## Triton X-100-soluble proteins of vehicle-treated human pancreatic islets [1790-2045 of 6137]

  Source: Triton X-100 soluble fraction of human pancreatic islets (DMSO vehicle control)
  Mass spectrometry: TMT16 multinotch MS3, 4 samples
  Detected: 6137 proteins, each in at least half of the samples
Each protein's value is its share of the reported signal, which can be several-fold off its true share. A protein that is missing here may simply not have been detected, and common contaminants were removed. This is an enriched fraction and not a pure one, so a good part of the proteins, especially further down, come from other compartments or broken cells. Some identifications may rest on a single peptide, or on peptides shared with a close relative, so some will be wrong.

| symbol | protein name | amount (ppm) | known location |
| --- | --- | --- | --- |
| FNBP1L | Formin-binding protein 1-like | 86 | cytoplasm and cytoskeleton |
| AKT1 | RAC-alpha serine/threonine-protein kinase | 86 | cytoplasm and nucleus |
| PNPT1 | Polyribonucleotide nucleotidyltransferase 1, mitochondrial | 86 | cytoplasm and mitochondrion |
| ACAA1 | 3-ketoacyl-CoA thiolase, peroxisomal | 86 | peroxisome |
| NT5DC3 | 5'-nucleotidase domain-containing protein 3 | 86 |  |
| MYO6 | Unconventional myosin-VI | 86 | Golgi and nucleus |
| PREPL | Prolyl endopeptidase-like | 86 | cytoplasm and cytosol |
| EIF2AK2 | Interferon-induced, double-stranded RNA-activated protein kinase | 86 | cytoplasm and nucleus |
| C3 | Complement C3 | 86 | secreted and cell surface |
| SF3A1 | Splicing factor 3A subunit 1 | 86 | nucleus |
| EIF2B2 | Translation initiation factor eIF2B subunit beta | 86 | cytoplasm and cytosol |
| DOCK7 | Dedicator of cytokinesis protein 7 | 85 | cell projection and axon |
| SSRP1 | FACT complex subunit SSRP1 | 85 | nucleus and nucleolus |
| GPX1 | Glutathione peroxidase 1 | 85 | cytoplasm and mitochondrion |
| FUCA2 | Plasma alpha-L-fucosidase | 85 | secreted |
| LMCD1 | LIM and cysteine-rich domains protein 1 | 85 | cytoplasm and nucleus |
| TMED8 | Protein TMED8 | 85 |  |
| MTAP | S-methyl-5'-thioadenosine phosphorylase | 85 | cytoplasm and nucleus |
| USP24 | Ubiquitin carboxyl-terminal hydrolase 24 | 85 |  |
| SYN1 | Synapsin-1 | 85 | synapse and Golgi |
| RAP1GDS1 | Rap1 GTPase-GDP dissociation stimulator 1 | 85 | cytoplasm and cytosol |
| EPB41L1 | Band 4.1-like protein 1 | 85 | cytoplasm and cytoskeleton |
| FDXR | NADPH:adrenodoxin oxidoreductase, mitochondrial | 85 | mitochondrion |
| GTF2I | General transcription factor II-I | 85 | cytoplasm and nucleus |
| TPR | Nucleoprotein TPR | 85 | nucleus and nuclear pore complex |
| TSG101 | Tumor susceptibility gene 101 protein | 85 | cytoplasm and early endosome membrane |
| CHKB | Choline/ethanolamine kinase | 85 |  |
| EIF2A | Eukaryotic translation initiation factor 2A | 85 |  |
| WAPL | Wings apart-like protein homolog | 85 | nucleus and chromosome |
| TIMM44 | Mitochondrial import inner membrane translocase subunit TIM44 | 84 | mitochondrion |
| RAB4A | Ras-related protein Rab-4A | 84 | membrane and cytoplasm |
| SPRYD7 | SPRY domain-containing protein 7 | 84 |  |
| BCKDHB | 2-oxoisovalerate dehydrogenase subunit beta, mitochondrial | 84 | mitochondrion |
| C19orf53 | Leydig cell tumor 10 kDa protein homolog | 84 |  |
| SNX17 | Sorting nexin-17 | 84 | cytoplasm and early endosome |
| GOLGA2 | Golgin subfamily A member 2 | 84 | Golgi and endoplasmic reticulum |
| CAPS | Calcyphosin | 83 | cytoplasm |
| TMOD2 | Tropomodulin-2 | 83 | cytoplasm and cytoskeleton |
| UCN3 | Urocortin-3 | 83 | secreted |
| FEN1 | Flap endonuclease 1 | 83 | nucleus and nucleolus |
| EIF4A3 | Eukaryotic initiation factor 4A-III | 83 | nucleus and cytoplasm |
| ARMCX2 | Armadillo repeat-containing X-linked protein 2 | 83 | mitochondrion |
| FHL1 | Four and a half LIM domains protein 1 | 83 | cytoplasm and nucleus |
| AP2S1 | AP-2 complex subunit sigma | 83 | cell membrane and membrane |
| DCTN5 | Dynactin subunit 5 | 83 | cytoplasm and cytoskeleton |
| REXO2 | Oligoribonuclease, mitochondrial | 83 | mitochondrion and cytoplasm |
| LETM1 | Mitochondrial proton/calcium exchanger protein | 82 | mitochondrion |
| RPS29 | Small ribosomal subunit protein uS14 | 82 | cytoplasm and cytosol |
| CPPED1 | Serine/threonine-protein phosphatase CPPED1 | 82 | cytoplasm |
| HK1 | Hexokinase-1 | 82 | mitochondrion and cytoplasm |
| ATXN2 | Ataxin-2 | 82 | cytoplasm |
| ILK | Scaffold protein ILK | 82 | cell junction and focal adhesion |
| UBA3 | NEDD8-activating enzyme E1 catalytic subunit | 82 |  |
| WDR47 | WD repeat-containing protein 47 | 82 | cytoplasm and cytoskeleton |
| ARF6 | ADP-ribosylation factor 6 | 82 | cytoplasm and cytosol |
| SORL1 | Sortilin-related receptor | 82 | Golgi and endosome membrane |
| SERINC1 | Serine incorporator 1 | 82 | endoplasmic reticulum |
| LAMTOR2 | Ragulator complex protein LAMTOR2 | 82 | late endosome membrane and lysosome |
| SEC23IP | SEC23-interacting protein | 82 | cytoplasmic vesicle and copii-coated vesicle membrane |
| UBXN1 | UBX domain-containing protein 1 | 82 | cytoplasm |
| G3BP1 | Ras GTPase-activating protein-binding protein 1 | 82 | cytoplasm and cytosol |
| ASL | Argininosuccinate lyase | 82 |  |
| OCIAD2 | OCIA domain-containing protein 2 | 81 | endosome and mitochondrion |
| RNF213 | E3 ubiquitin-protein ligase RNF213 | 81 | cytoplasm and cytosol |
| PDGFRB | Platelet-derived growth factor receptor beta | 81 | cell membrane and cytoplasmic vesicle |
| DHRS4 | Dehydrogenase/reductase SDR family member 4 | 81 | peroxisome and nucleus |
| CCDC90B | Coiled-coil domain-containing protein 90B, mitochondrial | 81 | mitochondrion |
| LAD1 | Ladinin-1 | 81 | secreted and extracellular space |
| ADAR | Double-stranded RNA-specific adenosine deaminase | 81 | cytoplasm and nucleus |
| EIF2S2 | Eukaryotic translation initiation factor 2 subunit 2 | 81 | cytoplasm and cytosol |
| MUC13 | Mucin-13 | 81 | cell membrane and apical cell membrane |
| RHOC | Rho-related GTP-binding protein RhoC | 81 | cell membrane and cleavage furrow |
| PRKAR2B | cAMP-dependent protein kinase type II-beta regulatory subunit | 81 | cytoplasm and cell membrane |
| RBM25 | RNA-binding protein 25 | 81 | nucleus and cytoplasm |
| PDPR | Pyruvate dehydrogenase phosphatase regulatory subunit, mitochondrial | 81 | mitochondrion |
| MAPRE2 | Microtubule-associated protein RP/EB family member 2 | 80 | cytoplasm and cytoskeleton |
| NDUFB9 | NADH dehydrogenase [ubiquinone] 1 beta subcomplex subunit 9 | 80 | mitochondrion |
| EXOC2 | Exocyst complex component 2 | 80 | midbody and midbody ring |
| ACTR10 | Actin-related protein 10 | 80 | cytoplasm and cytoskeleton |
| AKAP12 | A-kinase anchor protein 12 | 80 | cytoplasm and cell cortex |
| VPS33B | Vacuolar protein sorting-associated protein 33B | 80 | late endosome membrane and lysosome |
| UQCR10 | Cytochrome b-c1 complex subunit 9 | 80 | mitochondrion |
| EMD | Emerin | 80 | nucleus |
| APOA1 | Apolipoprotein A-I | 80 | secreted |
| TBCC | Tubulin-specific chaperone C | 80 | cytoplasm |
| ABCC8 | ATP-binding cassette sub-family C member 8 | 80 | cell membrane |
| BCKDHA | 2-oxoisovalerate dehydrogenase subunit alpha, mitochondrial | 80 | mitochondrion |
| ATXN10 | Ataxin-10 | 80 | cytoplasm and perinuclear region |
| USP9X | Ubiquitin carboxyl-terminal hydrolase 9X | 80 | cytoplasm and cytosol |
| PARVA | Alpha-parvin | 80 | cell junction and focal adhesion |
| CASR | Extracellular calcium-sensing receptor | 80 | cell membrane |
| PDK3 | [Pyruvate dehydrogenase (acetyl-transferring)] kinase isozyme 3, mitochondrial | 80 | mitochondrion |
| NOL3 | Nucleolar protein 3 | 80 | nucleus and nucleolus |
| SLC25A20 | Mitochondrial carnitine/acylcarnitine carrier protein | 80 | mitochondrion |
| BRK1 | Protein BRICK1 | 79 | cytoplasm and cytoskeleton |
| RAB22A | Ras-related protein Rab-22A | 79 | endosome membrane and cell membrane |
| CBX3 | Chromobox protein homolog 3 | 79 | nucleus |
| EDIL3 | EGF-like repeat and discoidin I-like domain-containing protein 3 | 79 | secreted |
| AKR1C3 | Aldo-keto reductase family 1 member C3 | 79 | cytoplasm |
| LZTFL1 | Leucine zipper transcription factor-like protein 1 | 79 | cytoplasm |
| GLTP | Glycolipid transfer protein | 79 | cytoplasm |
| PGAM5 | Serine/threonine-protein phosphatase PGAM5, mitochondrial | 79 | mitochondrion |
| STBD1 | Starch-binding domain-containing protein 1 | 79 | preautophagosomal structure membrane and endoplasmic reticulum |
| SCAMP4 | Secretory carrier-associated membrane protein 4 | 79 | membrane |
| PTGR2 | Prostaglandin reductase 2 | 79 | cytoplasm |
| FBXO2 | F-box only protein 2 | 79 | cytoplasm and microsome membrane |
| CLIP1 | CAP-Gly domain-containing linker protein 1 | 79 | cytoplasm and cytoskeleton |
| SKIC3 | Superkiller complex protein 3 | 79 | cytoplasm and nucleus |
| SLC37A4 | Glucose-6-phosphate exchanger SLC37A4 | 79 | endoplasmic reticulum |
| PRPF8 | Pre-mRNA-processing-splicing factor 8 | 79 | nucleus |
| THEM6 | Protein THEM6 | 79 | secreted |
| STAM | Signal transducing adapter molecule 1 | 78 | cytoplasm and early endosome membrane |
| TPP2 | Tripeptidyl-peptidase 2 | 78 | cytoplasm and nucleus |
| LSM6 | U6 snRNA-associated Sm-like protein LSm6 | 78 | cytoplasm and nucleus |
| CCDC22 | Coiled-coil domain-containing protein 22 | 78 | endosome and cytoplasm |
| SNRNP200 | U5 small nuclear ribonucleoprotein 200 kDa helicase | 78 | nucleus |
| KLC1 | Kinesin light chain 1 | 78 | cell projection and growth cone |
| CACNA2D1 | Voltage-dependent calcium channel subunit alpha-2/delta-1 | 78 | membrane and cell membrane |
| SPRYD4 | SPRY domain-containing protein 4 | 78 |  |
| GMDS | GDP-mannose 4,6 dehydratase | 78 |  |
| PTK7 | Inactive tyrosine-protein kinase 7 | 78 | membrane and cell junction |
| MECP2 | Methyl-CpG-binding protein 2 | 78 | nucleus |
| SGTA | Small glutamine-rich tetratricopeptide repeat-containing protein alpha | 78 | cytoplasm and nucleus |
| MYO1D | Unconventional myosin-Id | 78 | cytoplasm and perikaryon |
| NUDT2 | Bis(5'-nucleosyl)-tetraphosphatase [asymmetrical] | 78 |  |
| HIP1R | Huntingtin-interacting protein 1-related protein | 78 | cytoplasm and perinuclear region |
| PRMT5 | Protein arginine N-methyltransferase 5 | 78 | cytoplasm and nucleus |
| IRF2BPL | Probable E3 ubiquitin-protein ligase IRF2BPL | 78 | nucleus |
| RIN1 | Ras and Rab interactor 1 | 77 | cytoplasm and membrane |
| HYPK | Huntingtin-interacting protein K | 77 | nucleus and cytoplasm |
| COL1A2 | Collagen alpha-2(I) chain | 77 | secreted and extracellular space |
| CISD1 | CDGSH iron-sulfur domain-containing protein 1 | 77 | mitochondrion |
| VPS45 | Vacuolar protein sorting-associated protein 45 | 77 | Golgi and endosome membrane |
| ARHGEF12 | Rho guanine nucleotide exchange factor 12 | 77 | cytoplasm and membrane |
| TSPO | Translocator protein | 77 | mitochondrion |
| HDHD5 | Haloacid dehalogenase-like hydrolase domain-containing 5 | 77 |  |
| ETHE1 | Persulfide dioxygenase ETHE1, mitochondrial | 77 | cytoplasm and nucleus |
| TMEM126A | Transmembrane protein 126A | 77 | mitochondrion |
| LRRC57 | Leucine-rich repeat-containing protein 57 | 77 | membrane |
| PSMB1 | Proteasome subunit beta type-1 | 76 | cytoplasm and nucleus |
| CSNK2B | Casein kinase II subunit beta | 76 | nucleus |
| PDXP | Chronophin | 76 | cytoplasm and cytosol |
| CYB5R4 | Cytochrome b5 reductase 4 | 76 | endoplasmic reticulum |
| LMBRD1 | Lysosomal cobalamin transport escort protein LMBD1 | 76 | endoplasmic reticulum and lysosome |
| FERMT2 | Fermitin family homolog 2 | 76 | cytoplasm and cell cortex |
| QSOX2 | Sulfhydryl oxidase 2 | 76 | membrane and secreted |
| PCCA | Propionyl-CoA carboxylase alpha chain, mitochondrial | 76 | mitochondrion |
| MACROD1 | ADP-ribose glycohydrolase MACROD1 | 76 | nucleus |
| SPP1 | Osteopontin | 76 | secreted |
| PSMD10 | 26S proteasome non-ATPase regulatory subunit 10 | 76 | cytoplasm and nucleus |
| SVIP | Small VCP/p97-interacting protein | 76 | membrane and smooth endoplasmic reticulum membrane |
| RRM2B | Ribonucleoside-diphosphate reductase subunit M2 B | 75 | cytoplasm and nucleus |
| ATP1B3 | Sodium/potassium-transporting ATPase subunit beta-3 | 75 | apical cell membrane and basolateral cell membrane |
| UBFD1 | Ubiquitin domain-containing protein UBFD1 | 75 |  |
| AP2A2 | AP-2 complex subunit alpha-2 | 75 | cell membrane and membrane |
| COX7A2L | Cytochrome c oxidase subunit 7A2-like, mitochondrial | 75 | mitochondrion |
| SDF4 | 45 kDa calcium-binding protein | 75 | Golgi and cytoplasm |
| GSR | Glutathione reductase, mitochondrial | 75 | mitochondrion and cytoplasm |
| HSPA13 | Heat shock 70 kDa protein 13 | 75 | microsome and endoplasmic reticulum |
| PNPLA6 | Patatin-like phospholipase domain-containing protein 6 | 75 | endoplasmic reticulum |
| AFDN | Afadin | 75 | cell junction and adherens junction |
| PPIL1 | Peptidyl-prolyl cis-trans isomerase-like 1 | 75 | nucleus |
| ODR4 | Protein odr-4 homolog | 75 | membrane |
| UMPS | Uridine 5'-monophosphate synthase | 75 |  |
| LXN | Latexin | 75 | cytoplasm |
| PPP3CA | Protein phosphatase 3 catalytic subunit alpha | 75 | cytoplasm and cell membrane |
| ATP6AP2 | Renin receptor | 75 | endoplasmic reticulum and lysosome |
| MXRA7 | Matrix-remodeling-associated protein 7 | 75 | membrane |
| SF3B1 | Splicing factor 3B subunit 1 | 75 | nucleus |
| HCFC1 | Host cell factor 1 | 75 | cytoplasm and nucleus |
| CFL2 | Cofilin-2 | 75 | nucleus and cytoplasm |
| PI4K2A | Phosphatidylinositol 4-kinase type 2-alpha | 74 | Golgi and membrane raft |
| PYM1 | Partner of Y14 and mago | 74 | cytoplasm and nucleus |
| APIP | Methylthioribulose-1-phosphate dehydratase | 74 | cytoplasm |
| ALPK3 | Alpha-protein kinase 3 | 74 | nucleus |
| APOL2 | Apolipoprotein L2 | 74 | cytoplasm |
| PEF1 | Peflin | 74 | cytoplasm and endoplasmic reticulum |
| CLN5 | Bis(monoacylglycero)phosphate synthase CLN5 | 74 | lysosome and membrane |
| MRPL48 | Large ribosomal subunit protein mL48 | 74 | mitochondrion |
| BCAM | Basal cell adhesion molecule | 74 | cell membrane |
| PEPD | Xaa-Pro dipeptidase | 74 |  |
| ECHDC3 | Enoyl-CoA hydratase domain-containing protein 3, mitochondrial | 74 | mitochondrion |
| EIF3M | Eukaryotic translation initiation factor 3 subunit M | 74 | cytoplasm |
| SLC38A10 | Solute carrier family 38 member 10 | 74 | membrane |
| GOSR1 | Golgi SNAP receptor complex member 1 | 74 | Golgi |
| HMGN3 | High mobility group nucleosome-binding domain-containing protein 3 | 74 | nucleus |
| HIGD1A | HIG1 domain family member 1A, mitochondrial | 74 | mitochondrion |
| ARFGAP1 | ADP-ribosylation factor GTPase-activating protein 1 | 73 | cytoplasm and Golgi |
| ACAT2 | Acetyl-CoA acetyltransferase, cytosolic | 73 | cytoplasm and cytosol |
| GALK2 | N-acetylgalactosamine kinase | 73 |  |
| ATP2B1 | Plasma membrane calcium-transporting ATPase 1 | 73 | cell membrane and basolateral cell membrane |
| RMDN1 | Regulator of microtubule dynamics protein 1 | 73 | cytoplasm and cytoskeleton |
| NUDT9 | ADP-ribose pyrophosphatase, mitochondrial | 73 | mitochondrion |
| MYG1 | MYG1 exonuclease | 73 | nucleus and nucleoplasm |
| TIPRL | TIP41-like protein | 73 | cytoplasm |
| REEP2 | Receptor expression-enhancing protein 2 | 73 | membrane |
| PTRHD1 | Putative peptidyl-tRNA hydrolase PTRHD1 | 73 |  |
| MRPL17 | Large ribosomal subunit protein bL17m | 73 | mitochondrion |
| ABCF3 | ATP-binding cassette sub-family F member 3 | 73 |  |
| SNRPA1 | U2 small nuclear ribonucleoprotein A' | 73 | nucleus |
| CRYAB | Alpha-crystallin B chain | 73 | cytoplasm and nucleus |
| AP3S2 | AP-3 complex subunit sigma-2 | 73 | Golgi and cytoplasmic vesicle membrane |
| RAD21 | Double-strand-break repair protein rad21 homolog | 72 | nucleus and chromosome |
| SNX5 | Sorting nexin-5 | 72 | endosome and early endosome |
| CPNE1 | Copine-1 | 72 | nucleus and cytoplasm |
| STXBP2 | Syntaxin-binding protein 2 | 72 |  |
| TMX4 | Thioredoxin-related transmembrane protein 4 | 72 | nucleus and endoplasmic reticulum |
| SAMHD1 | Deoxynucleoside triphosphate triphosphohydrolase SAMHD1 | 72 | nucleus and chromosome |
| NECAP1 | Adaptin ear-binding coat-associated protein 1 | 72 | cytoplasmic vesicle and clathrin-coated vesicle membrane |
| EPM2AIP1 | EPM2A-interacting protein 1 | 72 | endoplasmic reticulum |
| PTRH2 | Peptidyl-tRNA hydrolase 2, mitochondrial | 72 | mitochondrion |
| LCMT1 | Leucine carboxyl methyltransferase 1 | 72 |  |
| ERI3 | ERI1 exoribonuclease 3 | 72 |  |
| CLPP | ATP-dependent Clp protease proteolytic subunit, mitochondrial | 72 | mitochondrion |
| LSM7 | U6 snRNA-associated Sm-like protein LSm7 | 72 | nucleus |
| RANBP2 | E3 SUMO-protein ligase RanBP2 | 72 | nucleus and nuclear pore complex |
| BAX | Apoptosis regulator BAX | 72 | mitochondrion and cytoplasm |
| RPE | Ribulose-phosphate 3-epimerase | 72 |  |
| DLGAP4 | Disks large-associated protein 4 | 72 | membrane |
| NUDT4 | Diphosphoinositol polyphosphate phosphohydrolase 2 | 72 | cytoplasm |
| KIF13B | Kinesin-like protein KIF13B | 71 | cytoplasm and cytoskeleton |
| PKLR | Pyruvate kinase PKLR | 71 |  |
| FECH | Ferrochelatase, mitochondrial | 71 | mitochondrion |
| FTO | Alpha-ketoglutarate-dependent dioxygenase FTO | 71 | nucleus and cytoplasm |
| MYO18A | Unconventional myosin-XVIIIa | 71 | Golgi and cytoplasm |
| PPP6R2 | Serine/threonine-protein phosphatase 6 regulatory subunit 2 | 71 | cytoplasm |
| WASHC2A | WASH complex subunit 2A | 71 | early endosome membrane and cell membrane |
| HOOK2 | Protein Hook homolog 2 | 71 | cytoplasm and cytoskeleton |
| EPS8L2 | Epidermal growth factor receptor kinase substrate 8-like protein 2 | 71 | cytoplasm and cell projection |
| KPNA4 | Importin subunit alpha-3 | 71 | cytoplasm and nucleus |
| NDUFA2 | NADH dehydrogenase [ubiquinone] 1 alpha subcomplex subunit 2 | 71 | mitochondrion |
| BCS1L | Mitochondrial chaperone BCS1 | 71 | mitochondrion |
| CCDC91 | Coiled-coil domain-containing protein 91 | 71 | membrane and Golgi |
| MRPL19 | Large ribosomal subunit protein bL19m | 71 | mitochondrion |
| KPNA6 | Importin subunit alpha-7 | 71 |  |
| VAC14 | Protein VAC14 homolog | 70 | endosome membrane and microsome membrane |
| MPV17 | Mitochondrial inner membrane protein Mpv17 | 70 | mitochondrion |
| PDS5B | Sister chromatid cohesion protein PDS5 homolog B | 70 | nucleus |
| RAB2B | Ras-related protein Rab-2B | 70 | cell membrane and endoplasmic reticulum |
| SARDH | Sarcosine dehydrogenase, mitochondrial | 70 | mitochondrion |
| CHCHD6 | MICOS complex subunit MIC25 | 70 | mitochondrion |
| ECE1 | Endothelin-converting enzyme 1 | 70 | cell membrane |
| LNPEP | Leucyl-cystinyl aminopeptidase | 70 | cell membrane and secreted |
| LZIC | Protein LZIC | 70 |  |
| DERA | Deoxyribose-phosphate aldolase | 70 | cytoplasm and cytoplasmic granule |
| MAPK9 | Mitogen-activated protein kinase 9 | 70 | cytoplasm and nucleus |
| SRSF4 | Serine/arginine-rich splicing factor 4 | 70 | nucleus |
| RHOG | Rho-related GTP-binding protein RhoG | 70 | cell membrane |
| CHMP1B | Charged multivesicular body protein 1b | 70 | cytoplasm and cytosol |
| LAMTOR3 | Ragulator complex protein LAMTOR3 | 70 | late endosome membrane |
| TIGAR | Fructose-2,6-bisphosphatase TIGAR | 70 | cytoplasm and nucleus |
| FKBP10 | Peptidyl-prolyl cis-trans isomerase FKBP10 | 70 | endoplasmic reticulum |
| TMX3 | Protein disulfide-isomerase TMX3 | 70 | endoplasmic reticulum |
| DDR1 | Epithelial discoidin domain-containing receptor 1 | 70 | cell membrane and secreted |
| SKIC2 | Superkiller complex protein 2 | 69 | nucleus and cytoplasm |
| ARGLU1 | Arginine and glutamate-rich protein 1 | 69 | nucleus and chromosome |